# Bis(5'-adenosyl)-triphosphatase ENPP4 (ENPP4) in Homo sapiens (entries 1 to 179 of 358)

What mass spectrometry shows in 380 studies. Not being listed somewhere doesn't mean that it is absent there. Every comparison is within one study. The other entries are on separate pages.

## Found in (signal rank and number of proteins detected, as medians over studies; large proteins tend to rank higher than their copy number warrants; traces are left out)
  QH cells  no. 88 of 3500 (1 study)
  OE33 cells  no. 380 of 3700 (1 study)
  feces  no. 260 of 610 (1 study)
  COR-L24 cells  no. 1400 of 8500 (1 study)
  NCI-H929 cells  no. 1400 of 8500 (1 study)
  stem cell-derived islets  no. 1200 of 4700 (1 study)
  NCI-H660 cells  no. 1700 of 9500 (1 study)
  pelvis  no. 1300 of 5400 (1 study)
  occipital artery  no. 1200 of 4200 (1 study)
  aqueous humor  no. 720 of 1500 (2 studies, 590 to 860)
  CD8+ T cells  no. 1000 of 2900 (1 study)
  EGI-1 cells  no. 1400 of 5800 (1 study)
  bronchoalveolar lavage fluid  no. 1100 of 3300 (2 studies, 900 to 1300)
  feces (microbial community with Homo sapiens)  no. 760 of 1600 (1 study)
  H441 cells  no. 1700 of 7600 (3 studies, 1400 to 3400)
  ReN-derived astrocytes  no. 940 of 2300 (1 study)
  cerebrospinal fluid  no. 720 of 1300 (2 studies, 630 to 810)
  AMO-1 cells  no. 1500 of 5300 (1 study)
  bone marrow plasma cells  no. 1300 of 3900 (1 study)
  MKL-1 cells (Homo sapiens with Merkel cell polyomavirus)  no. 1300 of 3900 (1 study)
  MEG-01 cells  no. 1800 of 7300 (2 studies, 1100 to 2500)
  temporal artery  no. 1400 of 4200 (1 study)
  cerebral cortex  no. 1700 of 5600 (3 studies, 1500 to 3600)
  PeTa cells  no. 1300 of 3700 (1 study)
  substantia nigra  no. 1700 of 5200 (1 study)
  vertebra  no. 1800 of 5700 (1 study)
  iPSC-derived retinal pigment epithelium  no. 2000 of 7600 (1 study)
  differentiated neural progenitor cells  no. 1800 of 5900 (1 study)
  pancreatic islets  no. 1800 of 5200 (2 studies, 1500 to 2100)
  PEO1 cells  no. 2000 of 6300 (1 study)
  Flp-In T-REx 293 cells  no. 2300 of 8300 (1 study)
  SNU-423 cells  no. 2100 of 6600 (1 study)
  blood neutrophils  no. 1600 of 4000 (7 studies, 1300 to 2100)
  WaGa cells (Homo sapiens with Merkel cell polyomavirus)  no. 1700 of 4200 (1 study)
  retinal pigment epithelium  no. 2200 of 7100 (1 study)
  bile duct  no. 1800 of 4600 (1 study)
  nasal epithelium ALI culture  no. 1700 of 4300 (1 study)
  iPSC-derived astrocytes  no. 2200 of 6000 (2 studies, 680 to 3700)
  peripheral blood mononuclear cells  no. 2200 of 6100 (4 studies, 1700 to 3300)
  neutrophils  no. 1500 of 2800 (4 studies, 1100 to 1700)
  brain  no. 2300 of 6300 (1 study)
  skull  no. 2100 of 5100 (1 study)
  dentate gyrus  no. 2100 of 4900 (1 study)
  platelets  no. 1800 of 3500 (4 studies, 1700 to 2200)
  hESC-derived organoids  no. 2500 of 7200 (1 study)
  TT cells  no. 2700 of 8100 (1 study)
  pancreatic duct-like organoids  no. 2200 of 5200 (2 studies, 1500 to 2800)
  nasal epithelium ALI culture (Homo sapiens with Severe acute respiratory syndrome coronavirus 2)  no. 2000 of 4300 (1 study)
  umbilical vein endothelial cells  no. 2500 of 6500 (1 study)
  Panc 10.05 cells  no. 2300 of 5500 (1 study)
  lung  no. 2900 of 8800 (3 studies, 2400 to 3900)
  soleus muscle  no. 2100 of 4700 (2 studies, 1900 to 2400)
  monocyte-derived macrophages  no. 2400 of 5800 (5 studies, 1300 to 4000)
  OVCAR-8 cells  no. 2500 of 6000 (1 study)
  colorectal tumor  no. 2500 of 6100 (3 studies, 1500 to 2800)
  LNCaP cells  no. 2800 of 7600 (2 studies, 1800 to 3700)
  valve interstitial cells  no. 2800 of 7600 (1 study)
  glioblastoma cells  no. 1900 of 3600 (1 study)
  MDA-MB-415 cells  no. 2100 of 4000 (1 study)
  iPSC-derived cardiomyocytes  no. 3000 of 8600 (2 studies, 2000 to 4100)
  right atrial appendage  no. 2100 of 3900 (1 study)
  exocrine pancreas  no. 2500 of 5800 (2 studies, 2400 to 2700)
  pancreatic cancer cells  no. 2600 of 6300 (1 study)
  myocardium  no. 2600 of 6000 (1 study)
  blood platelets  no. 2200 of 4100 (1 study)
  colon organoids  no. 2400 of 5100 (2 studies, 2000 to 2800)
  JJN-3 cells  no. 3100 of 8400 (1 study)
  intestinal organoid monolayers (Homo sapiens with microbial community)  no. 2700 of 6300 (1 study)
  subcutaneous adipose tissue  no. 2400 of 4800 (2 studies, 1200 to 3600)
  T47D cells  no. 2900 of 6900 (1 study)
  SNU-C5 cells (Homo sapiens with Escherichia coli)  no. 3300 of 9100 (1 study)
  Merkel cell carcinoma xenograft tumor (Homo sapiens with Mus musculus)  no. 3600 of 11000 (1 study)
  Hep3B2.1-7 cells  no. 2800 of 6600 (1 study)
  tear fluid  no. 2000 of 3200 (2 studies, 1600 to 2300)
  aortic valve  no. 2200 of 3800 (1 study)
  skin-derived mast cells  no. 2300 of 4100 (1 study)
  MDA-MB-231 cells  no. 2800 of 6200 (11 studies, middle half 2700 to 5000)
  SNU-C5 cells  no. 3200 of 8000 (1 study)
  frontal cortex  no. 2700 of 5500 (2 studies, 1300 to 4100)
  EBC-1 cells  no. 2600 of 5000 (2 studies, 1600 to 3500)
  kidney endothelial cells  no. 3400 of 8500 (1 study)
  muscle-tendon tissue  no. 2000 of 3000 (1 study)
  adipose tissue mast cells  no. 2000 of 3000 (1 study)
  Ramos cells  no. 3000 of 6700 (2 studies, 2500 to 3500)
  DAOY cells  no. 2900 of 5900 (2 studies, 2500 to 3200)
  craniopharyngioma  no. 2700 of 5300 (1 study)
  granulosa cells  no. 2500 of 4600 (1 study)
  kidney cortex  no. 2900 of 6200 (1 study)
  kidney  no. 2700 of 5200 (2 studies, 2600 to 2900)
  lung tumor  no. 3100 of 6800 (2 studies, 1600 to 4700)
  induced hepatocytes  no. 2900 of 5900 (1 study)
  CD4+ T cells  no. 3300 of 7700 (2 studies, 3200 to 3500)
  HUVEC  no. 3300 of 7500 (2 studies, 2900 to 3700)
  white matter  no. 3200 of 6900 (1 study)
  colon  no. 2700 of 4800 (3 studies, 2400 to 4100)
  paraganglioma  no. 2300 of 3500 (1 study)
  breast  no. 3300 of 7300 (1 study)
  T-REx-293 cells  no. 3700 of 8900 (1 study)
  HMy2.C1R cells  no. 3400 of 7700 (1 study)
  mature monocyte-derived dendritic cells  no. 2400 of 3800 (1 study)
  colon cancer cells  no. 3100 of 6100 (1 study)
  HMC3 cells  no. 3600 of 8100 (2 studies, 1600 to 5500)
  low-density neutrophils  no. 2300 of 3200 (1 study)
  monocyte-derived mature dendritic cells  no. 2500 of 3900 (1 study)
  BT-549 cells  no. 3500 of 7200 (2 studies, 2700 to 4200)
  LM2 cells  no. 3500 of 7400 (1 study)
  T-ALL cells  no. 3500 of 7500 (1 study)
  SW1990 cells  no. 3400 of 7000 (1 study)
  OPM-2 cells  no. 3700 of 8100 (1 study)
  intestinal epithelial cell monolayers  no. 3000 of 5500 (1 study)
  carotid atherosclerotic plaque  no. 2700 of 4400 (1 study)
  pancreatic tumor  no. 3800 of 8200 (2 studies, 3700 to 3800)
  MDA-MB-468 cells  no. 4300 of 11000 (1 study)
  adrenal gland  no. 3500 of 6900 (2 studies, 3000 to 3900)
  astrocytes (Homo sapiens with Severe acute respiratory syndrome coronavirus 2)  no. 3100 of 5600 (1 study)
  peripheral blood leukocytes  no. 2700 of 4100 (1 study)
  LS180 cells  no. 4300 of 11000 (1 study)
  metastatic pancreatic ductal adenocarcinoma tumor  no. 3500 of 7000 (1 study)
  CD4+ CAR-T cells  no. 3000 of 5100 (1 study)
  liver  no. 3000 of 5100 (4 studies, 2200 to 4800)
  PC-3 cells  no. 3400 of 6400 (3 studies, 2600 to 3800)
  PNT1A cells  no. 3100 of 5300 (1 study)
  sperm  no. 3400 of 6300 (2 studies, 2700 to 4000)
  mature monocyte-derived dendritic cells (Homo sapiens with human herpesvirus 1)  no. 2600 of 3800 (1 study)
  Jurkat cells  no. 3500 of 6800 (11 studies, middle half 2900 to 4200)
  monocyte-derived mature dendritic cells (Homo sapiens with Human alphaherpesvirus 2)  no. 2700 of 3900 (1 study)
  temporal cortex  no. 2800 of 4300 (1 study)
  astrocytes (Homo sapiens with Human immunodeficiency virus 1 with Severe acute respiratory syndrome coronavirus 2)  no. 3200 of 5600 (1 study)
  DLD-1 cells  no. 3800 of 7800 (4 studies, 3100 to 4900)
  thoracic aorta  no. 3600 of 6800 (1 study)
  monocyte-derived mature dendritic cells (Homo sapiens with Human alphaherpesvirus 1)  no. 2700 of 3900 (1 study)
  aortic endothelial cells  no. 4000 of 8600 (1 study)
  left ventricle  no. 3300 of 5600 (4 studies, 960 to 3900)
  KYSE-270 cells  no. 4000 of 8300 (1 study)
  prostate cancer cells  no. 4300 of 9600 (1 study)
  cardiac endothelial cells  no. 4100 of 8400 (1 study)
  skin fibroblasts  no. 3000 of 4500 (1 study)
  astrocytes  no. 3300 of 5600 (1 study)
  right atrium  no. 3300 of 5300 (1 study)
  cardiac organoids  no. 3700 of 6600 (1 study)
  brain endothelial cells  no. 4200 of 8500 (1 study)
  HEK293 cells  no. 3900 of 7500 (15 studies, middle half 3600 to 4300)
  ARPE-19 cells  no. 4100 of 8300 (1 study)
  HEK293T cells  no. 3800 of 7100 (18 studies, middle half 2800 to 4200)
  KM12SM cells  no. 3700 of 6700 (1 study)
  cerebral organoids  no. 3800 of 6900 (2 studies, 3600 to 4000)
  left atrium  no. 3300 of 5300 (1 study)
  lymphoma cell lines  no. 4400 of 9100 (1 study)
  OVCAR-3 cells  no. 4300 of 8700 (2 studies, 3000 to 5600)
  U2OS cells  no. 4100 of 7800 (6 studies, 2800 to 5700)
  induced neurons  no. 3800 of 6800 (2 studies, 3000 to 4600)
  jejunal enterocytes  no. 3600 of 6200 (1 study)
  colon mucosa  no. 3300 of 4900 (1 study)
  LPS141 cells  no. 4200 of 8200 (1 study)
  MM.1S cells  no. 3900 of 6800 (3 studies, 2000 to 5300)
  Ishikawa cells  no. 3400 of 5400 (2 studies, 2500 to 4300)
  leukemic stem/progenitor cells  no. 4100 of 7800 (1 study)
  CD4+CCR6+ T cells  no. 3300 of 5000 (1 study)
  AML cells  no. 3600 of 6000 (1 study)
  MAST109 cells  no. 4400 of 8700 (1 study)
  1BR3-hTERT cells  no. 4000 of 7400 (1 study)
  GP2d cells  no. 3700 of 6200 (1 study)
  KM12C cells  no. 3900 of 6800 (1 study)
  JeKo-1 cells  no. 3500 of 5500 (1 study)
  hippocampus  no. 3300 of 4800 (1 study)
  Calu-3 cells (Homo sapiens with Severe acute respiratory syndrome coronavirus 2)  no. 4100 of 7400 (3 studies, 4000 to 4900)
  synovial fibroblasts  no. 3700 of 6000 (1 study)
  osteoblasts  no. 4000 of 7100 (1 study)
  pancreatic neuroendocrine neoplasm  no. 4000 of 7000 (1 study)
  VCaP cells  no. 3800 of 6300 (2 studies, 3600 to 4000)
  THP-1 cells  no. 3800 of 6400 (3 studies, 3500 to 4800)
  gingival fibroblasts (Homo sapiens with Human alphaherpesvirus 1)  no. 3500 of 5200 (1 study)
  enteroids  no. 3900 of 6300 (1 study)
  perirhinal cortex  no. 3400 of 4900 (1 study)
  cortical organoids  no. 3400 of 4900 (1 study)
  PANC-1 cells  no. 4500 of 8400 (1 study)
  liver metastasis  no. 4100 of 7000 (1 study)
  Huh7 cells  no. 4500 of 8600 (4 studies, 2400 to 5500)
  osteosarcoma cells  no. 4100 of 7100 (1 study)